== Sfp87B – GEO13347p1 in Drosophila melanogaster ==

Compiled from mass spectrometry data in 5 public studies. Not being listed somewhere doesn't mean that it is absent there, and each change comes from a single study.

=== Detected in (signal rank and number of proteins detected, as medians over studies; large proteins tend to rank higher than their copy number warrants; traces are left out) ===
  female reproductive tract | no. 31 of 1700 (1 study)
  whole body | no. 550 of 4300 (2 studies, 48 to 1000)
  testis | no. 1400 of 5700 (1 study)
  head | no. 2600 of 5300 (1 study)

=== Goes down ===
  reproductive tract of adult mated female Drosophila melanogaster with ovaries removed; mating with iab-6cocu males vs mating with wild-type males: 1.9× (n=5)